Homo sapiens Calcium/calmodulin-dependent protein kinase type II subunit gamma (CAMK2G) (entries 1 to 242 of 727)

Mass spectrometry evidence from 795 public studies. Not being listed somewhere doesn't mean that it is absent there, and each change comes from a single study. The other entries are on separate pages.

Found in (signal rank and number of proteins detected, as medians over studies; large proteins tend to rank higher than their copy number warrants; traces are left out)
- occipital cortex  no. 57 of 3800 (1 study)
- temporal lobe  no. 58 of 3800 (1 study)
- parietal cortex  no. 84 of 3700 (1 study)
- temporal cortex  no. 240 of 4800 (2 studies, 160 to 320)
- sensorimotor cortex  no. 270 of 3200 (1 study)
- olfactory bulb  no. 270 of 3000 (2 studies, 110 to 440)
- middle temporal gyrus  no. 300 of 3200 (1 study)
- gingival fibroblasts (Homo sapiens with Human alphaherpesvirus 1)  no. 500 of 5200 (1 study)
- medulla oblongata  no. 420 of 2900 (1 study)
- BJ fibroblasts  no. 390 of 2500 (1 study)
- NCI-H660 cells  no. 820 of 9500 (1 study)
- cerebellum  no. 550 of 3700 (5 studies, 170 to 1000)
- white matter  no. 410 of 2000 (6 studies, 59 to 1300)
- dentate gyrus  no. 650 of 4900 (1 study)
- brainstem  no. 600 of 4000 (1 study)
- appendix  no. 440 of 2000 (1 study)
- prefrontal cortex  no. 700 of 5000 (2 studies, 560 to 850)
- placental villi (Homo sapiens with Zika virus)  no. 600 of 3200 (1 study)
- motor cortex  no. 580 of 3000 (1 study)
- colon submucosa/wall  no. 590 of 3000 (1 study)
- soleus muscle  no. 740 of 4700 (2 studies, 730 to 750)
- perirhinal cortex  no. 760 of 4900 (1 study)
- JJN-3 cells  no. 1100 of 8400 (1 study)
- placental villi  no. 650 of 3200 (1 study)
- urinary bladder  no. 640 of 3100 (2 studies, 210 to 1100)
- cerebral cortex  no. 880 of 5500 (5 studies, 540 to 2500)
- skeletal muscle fibers  no. 530 of 2000 (6 studies, 350 to 730)
- femoral artery  no. 720 of 3600 (1 study)
- substantia nigra  no. 850 of 4800 (3 studies, 690 to 1500)
- frontal cortex  no. 730 of 3500 (6 studies, 64 to 2200)
- PC-3 and PC-3M cells  no. 640 of 2600 (1 study)
- PC-3 cells  no. 1000 of 6400 (9 studies, middle half 940 to 1200)
- thoracic aorta  no. 1000 of 6800 (1 study)
- sputum  no. 650 of 2600 (1 study)
- NCI-H292 cells  no. 1000 of 6000 (1 study)
- brain  no. 840 of 3800 (5 studies, 96 to 1300)
- amygdala  no. 560 of 1700 (1 study)
- PEO1 cells  no. 1100 of 6300 (1 study)
- OVCAR-8 cells  no. 1100 of 6000 (3 studies, 500 to 1500)
- organotypic epidermis  no. 1200 of 6700 (1 study)
- MFM223 and MDA-MB-231 cells  no. 1300 of 6900 (1 study)
- NALM-6 cells  no. 1400 of 8100 (1 study)
- SK-BR-3 cells  no. 1200 of 5600 (3 studies, 1100 to 2300)
- seminal vesicle  no. 680 of 1800 (1 study)
- RT-112 cells  no. 820 of 2600 (1 study)
- hippocampal graft (Homo sapiens with Mus musculus)  no. 1400 of 7600 (1 study)
- NCI-H1568 cells  no. 1400 of 7200 (1 study)
- hippocampus  no. 1000 of 4100 (4 studies, 750 to 3300)
- naive T cells  no. 1200 of 5400 (1 study)
- LM2 cells  no. 1400 of 7400 (1 study)
- blood neutrophils  no. 1000 of 3900 (8 studies, middle half 940 to 1200)
- memory T cells  no. 1200 of 5500 (1 study)
- high-grade glioma  no. 990 of 3500 (2 studies, 710 to 1300)
- skeletal muscle  no. 800 of 2100 (16 studies, middle half 580 to 870)
- HMC3 cells  no. 1600 of 8200 (1 study)
- heart  no. 1000 of 3200 (2 studies, 880 to 1100)
- OV231 cells  no. 1500 of 7200 (1 study)
- fibroblasts (Homo sapiens with human cytomegalovirus)  no. 1400 of 6600 (1 study)
- retina  no. 1200 of 4100 (2 studies, 520 to 1800)
- neutrophils  no. 1000 of 3100 (4 studies, 850 to 1100)
- muscle-tendon tissue  no. 1000 of 3000 (1 study)
- OV81.2 cells  no. 1600 of 7200 (1 study)
- blood platelets  no. 1200 of 4100 (1 study)
- infrarenal aorta  no. 920 of 2300 (1 study)
- occipital artery  no. 1200 of 4200 (1 study)
- OVCAR-3 cells  no. 1800 of 8700 (2 studies, 1400 to 2200)
- CD3+ T cells  no. 1100 of 3100 (1 study)
- lentoid bodies  no. 1800 of 8700 (1 study)
- cerebrospinal fluid  no. 680 of 1200 (2 studies, 590 to 780)
- luminal progenitor cells  no. 1500 of 5800 (1 study)
- Ishikawa cells  no. 1600 of 6800 (1 study)
- iPSC-derived neurons  no. 1700 of 6900 (5 studies, 730 to 5600)
- skin organoid epidermis  no. 1700 of 7100 (1 study)
- hepatocytes  no. 1400 of 4500 (3 studies, 1400 to 2800)
- HPAC cells  no. 1600 of 6100 (1 study)
- CD4+CCR6+ T cells  no. 1500 of 5000 (1 study)
- skin  no. 1300 of 3600 (4 studies, 580 to 3400)
- low-grade serous ovarian cancer cells  no. 1200 of 3400 (1 study)
- coronary artery smooth muscle cells  no. 1400 of 4000 (1 study)
- type 2 skeletal muscle fibers  no. 940 of 1900 (1 study)
- cerebral organoids  no. 1700 of 6100 (4 studies, 960 to 2200)
- conventional CD4+ T cells  no. 1200 of 3000 (1 study)
- TIG-3 cells  no. 1800 of 6700 (1 study)
- ERα-CALUX cells  no. 1500 of 4700 (1 study)
- regulatory T cells  no. 1200 of 3100 (1 study)
- HFFF2 cells  no. 1800 of 6700 (1 study)
- CD8+ T cell clones  no. 1200 of 2800 (1 study)
- low-grade serous ovarian carcinoma cell lines  no. 1700 of 5500 (1 study)
- MAST109 cells  no. 2100 of 8700 (1 study)
- dermal fibroblasts  no. 1700 of 5800 (6 studies, 750 to 2500)
- MO3.13 cells  no. 1300 of 3200 (1 study)
- peripheral blood AML blasts  no. 1700 of 5500 (1 study)
- HFFF-TERT fibroblasts (Homo sapiens with human cytomegalovirus)  no. 1800 of 5800 (1 study)
- dorsolateral prefrontal cortex  no. 1200 of 2800 (1 study)
- KCNR cells  no. 2200 of 8700 (1 study)
- trophectoderm stem cells  no. 1300 of 3000 (1 study)
- colon  no. 1500 of 4300 (3 studies, 570 to 2800)
- intestinal organoid monolayers (Homo sapiens with microbial community)  no. 1900 of 6300 (1 study)
- adrenal medulla  no. 1200 of 2400 (1 study)
- HaCaT cells  no. 2200 of 8400 (3 studies, 2100 to 2600)
- bronchoalveolar lavage fluid  no. 1600 of 4600 (1 study)
- carotid atherosclerotic plaque  no. 1300 of 3000 (2 studies, 1100 to 1600)
- U2OS cells  no. 1800 of 5200 (18 studies, middle half 1300 to 2000)
- cerebellar cortex  no. 940 of 1500 (1 study)
- temporal artery  no. 1600 of 4200 (1 study)
- blood outgrowth endothelial cells  no. 2300 of 8300 (1 study)
- H441 cells  no. 2200 of 7600 (3 studies, 1800 to 2900)
- visceral adipose tissue  no. 1200 of 2500 (1 study)
- HFE145 cells  no. 1200 of 2400 (1 study)
- NCI-H929 cells  no. 2300 of 8500 (1 study)
- type 1 skeletal muscle fibers  no. 1100 of 1900 (1 study)
- bile duct  no. 1700 of 4600 (1 study)
- peripheral blood leukemia cells  no. 1900 of 5600 (3 studies, 1900 to 2100)
- PSN1 cells  no. 2400 of 8900 (1 study)
- HaCaT cells (Homo sapiens with Human alphaherpesvirus 1)  no. 2100 of 6600 (1 study)
- CD8+ T cells  no. 1200 of 2100 (1 study)
- CD34+ hematopoietic stem/progenitor cells  no. 2100 of 7000 (1 study)
- glioma stem cells  no. 2100 of 7000 (1 study)
- EGI-1 cells  no. 1900 of 5800 (1 study)
- T cells  no. 1700 of 4600 (4 studies, 1300 to 2300)
- HT-29 cells  no. 2200 of 7500 (5 studies, 1600 to 2600)
- Purkinje cells  no. 1500 of 3400 (1 study)
- urothelial cells  no. 2300 of 7500 (1 study)
- renal proximal tubular epithelial cells  no. 2300 of 7500 (1 study)
- intestinal epithelial cell monolayers  no. 2000 of 5500 (1 study)
- articular chondrocytes  no. 2200 of 7200 (1 study)
- iPSC-derived retinal pigment epithelium  no. 2300 of 7600 (1 study)
- skin fibroblasts  no. 1900 of 5100 (4 studies, 1500 to 3600)
- urothelial cells (Homo sapiens with BK polyomavirus)  no. 2300 of 7500 (1 study)
- renal proximal tubular epithelial cells (Homo sapiens with BK polyomavirus)  no. 2300 of 7500 (1 study)
- BT-20 cells  no. 2100 of 6000 (2 studies, 1100 to 3000)
- H4 cells  no. 1900 of 5100 (1 study)
- bone marrow mesenchymal stromal cells  no. 2000 of 5800 (1 study)
- tear fluid  no. 1500 of 3200 (2 studies, 1300 to 1700)
- Mast97 cells  no. 2500 of 8700 (1 study)
- HK-2 cells  no. 1800 of 4600 (2 studies, 790 to 2900)
- RD cells  no. 2400 of 7700 (2 studies, 2100 to 2600)
- iPSC-derived microglia  no. 2200 of 6700 (2 studies, 2100 to 2300)
- cortical organoids  no. 1900 of 4900 (4 studies, 1100 to 2600)
- glioblastoma tumor  no. 1500 of 3100 (1 study)
- cardiac endothelial cells  no. 2500 of 8400 (1 study)
- PANC-1 and stellate cell co-culture  no. 1300 of 2200 (1 study)
- prostate cancer organoids  no. 2300 of 7100 (1 study)
- differentiated neural progenitor cells  no. 2100 of 5900 (1 study)
- colorectal tumor  no. 2200 of 6100 (3 studies, 2000 to 2300)
- BT-549 cells  no. 2300 of 7000 (3 studies, 2000 to 4100)
- liver endothelial cells  no. 2600 of 8400 (1 study)
- epidermis  no. 1200 of 1900 (1 study)
- nasal mucosa  no. 1800 of 4000 (1 study)
- cardiac fibroblasts  no. 1800 of 3900 (1 study)
- dermal microvascular endothelial cells  no. 2300 of 6700 (2 studies, 1900 to 2800)
- adipose tissue mast cells  no. 1600 of 3000 (1 study)
- lung endothelial cells  no. 2700 of 8500 (1 study)
- LGG275 astrocytoma cells  no. 2100 of 5300 (1 study)
- iPSC-derived cardioids  no. 2000 of 4600 (1 study)
- BLM cells  no. 2500 of 7700 (1 study)
- MV4-11 cells  no. 2400 of 7000 (4 studies, 1100 to 3800)
- enteroids  no. 2300 of 6300 (1 study)
- umbilical vein endothelial cells  no. 2200 of 5900 (3 studies, 2000 to 3500)
- MDA-MB-468 cells  no. 2200 of 5600 (5 studies, 1200 to 4400)
- MDA-MB-415 cells  no. 1900 of 4000 (1 study)
- synovial fibroblasts  no. 2300 of 6000 (1 study)
- BT-474 cells  no. 2300 of 6100 (3 studies, 2300 to 2900)
- LNCaP AI cells  no. 2400 of 6700 (1 study)
- colorectal cancer organoids  no. 2400 of 6300 (2 studies, 2200 to 2500)
- KARPAS-45 cells  no. 1700 of 3400 (1 study)
- hTERT RPE-1 cells  no. 2500 of 7100 (3 studies, 2100 to 2600)
- endothelial colony forming cells  no. 2700 of 8300 (1 study)
- GP2d cells  no. 2400 of 6200 (1 study)
- Jurkat cells  no. 2400 of 6400 (14 studies, middle half 1900 to 2800)
- olfactory neuroepithelial cells  no. 1600 of 2900 (1 study)
- SK-N-SH cells (Homo sapiens with Severe acute respiratory syndrome coronavirus 2)  no. 2000 of 4600 (1 study)
- CD34+ bone marrow cells  no. 1900 of 4100 (1 study)
- kidney tubulointerstitium  no. 2500 of 6800 (1 study)
- skin-derived mast cells  no. 1900 of 4100 (1 study)
- T24 cells  no. 2700 of 7700 (2 studies, 2300 to 3000)
- colon organoids  no. 2100 of 4800 (2 studies, 1100 to 3100)
- LOUCY cells  no. 1800 of 3600 (1 study)
- skin mast cells  no. 1600 of 2900 (1 study)
- placenta barrier model  no. 2500 of 7000 (1 study)
- SK-N-BE(2) cells  no. 2500 of 6600 (2 studies, 1700 to 3200)
- mesangial cells  no. 2500 of 6800 (1 study)
- aortic endothelial cells  no. 2800 of 8600 (1 study)
- OE33 cells  no. 2100 of 4600 (2 studies, 1900 to 2200)
- KM12 cells  no. 2500 of 6700 (1 study)
- trigeminal ganglion  no. 1500 of 2300 (1 study)
- left atrium  no. 2200 of 5300 (1 study)
- acute myeloid leukemia cells  no. 2000 of 4300 (1 study)
- NB1 cells  no. 2800 of 8300 (2 studies, 2400 to 3200)
- stratum corneum  no. 1800 of 3500 (1 study)
- Panc 10.05 cells  no. 2300 of 5500 (1 study)
- brainstem organoids  no. 1700 of 3000 (1 study)
- HFFF-TERT fibroblasts  no. 2600 of 6900 (2 studies, 1700 to 3400)
- HLE-B3 cells  no. 2100 of 4600 (1 study)
- kidney endothelial cells  no. 2900 of 8500 (1 study)
- Tig120 fibroblasts  no. 1800 of 3500 (1 study)
- A-498 cells  no. 2300 of 5300 (2 studies)
- Caco-2 cells  no. 2200 of 5200 (5 studies, 1500 to 4000)
- U-87 MG cells  no. 2800 of 7900 (2 studies, 2500 to 3000)
- AML blasts  no. 2400 of 5800 (2 studies, 1800 to 3000)
- jejunal enterocytes  no. 2500 of 6200 (1 study)
- AML cells  no. 2400 of 5700 (3 studies, 1500 to 2500)
- lung  no. 2900 of 8800 (3 studies, 2200 to 3400)
- HFF-1 cells  no. 2700 of 7200 (2 studies, 2500 to 2800)
- iPSC-derived astrocytes  no. 2600 of 6900 (3 studies, 2100 to 3900)
- SUM159PT cells  no. 2600 of 6800 (2 studies, 2300 to 2900)
- myotubes  no. 2200 of 4800 (1 study)
- bronchial epithelial cells (Homo sapiens with Severe acute respiratory syndrome-related coronavirus)  no. 2300 of 5400 (1 study)
- urothelial tumoroids  no. 2000 of 3800 (1 study)
- GAMG cells  no. 2700 of 7000 (2 studies, 2600 to 2800)
- OCI-Ly1 cells  no. 2800 of 7900 (1 study)
- HFFF-TERT fibroblasts (Homo sapiens with Vaccinia virus)  no. 2700 of 6900 (2 studies, 1800 to 3500)
- KG-1 cells  no. 2500 of 6000 (1 study)
- UM-UC-3 cells  no. 2100 of 4100 (2 studies, 1500 to 2700)
- gingival crevicular fluid (Homo sapiens with microbial community)  no. 1600 of 2500 (1 study)
- MOLT-4 cells  no. 2400 of 5600 (2 studies, 2200 to 2600)
- monocytes  no. 2000 of 3900 (1 study)
- medulloblastoma tumor  no. 2900 of 8300 (1 study)
- T47D cells  no. 2300 of 5200 (6 studies, 1600 to 3700)
- MOLM-13 cells  no. 2800 of 7600 (2 studies, 2800 to 2900)
- platelets  no. 1900 of 3500 (4 studies, 1400 to 2000)
- retinal pigment epithelium  no. 2700 of 7100 (1 study)
- SCC61 cells  no. 1900 of 3300 (1 study)
- A673 cells  no. 2600 of 6300 (1 study)
- cancer cell lines  no. 2700 of 6900 (2 studies, 2000 to 3400)
- brain endothelial cells  no. 3000 of 8500 (1 study)
- HFFF2 cells (Homo sapiens with Human betaherpesvirus 5)  no. 2700 of 6800 (1 study)
- pancreatic neuroendocrine neoplasm  no. 2700 of 7000 (1 study)
- iris  no. 1700 of 2800 (1 study)
- jejunal mucosa  no. 2700 of 6400 (1 study)
- brain organoids (Homo sapiens with Oropouche virus)  no. 2400 of 5200 (1 study)
- HepG2 cells  no. 2900 of 7700 (13 studies, middle half 2300 to 4200)
- LNCaP cells  no. 2700 of 6400 (4 studies, 2200 to 4000)
- bronchial epithelial cells (Homo sapiens with Severe acute respiratory syndrome coronavirus 2)  no. 2400 of 5400 (1 study)
- RPE1 cells  no. 2300 of 4600 (3 studies, 1800 to 2900)
- prostate  no. 2300 of 4700 (2 studies, 1200 to 3400)
- Patu-T cells  no. 1800 of 2800 (1 study)
- MM6 cells  no. 2600 of 5900 (1 study)
- myoblasts  no. 2000 of 3400 (1 study)
- Hs 578T cells  no. 2500 of 5500 (1 study)
- MCF-7 cells  no. 2800 of 6700 (18 studies, middle half 2600 to 3300)
- myoblasts (Homo sapiens with Zika virus)  no. 1900 of 3300 (1 study)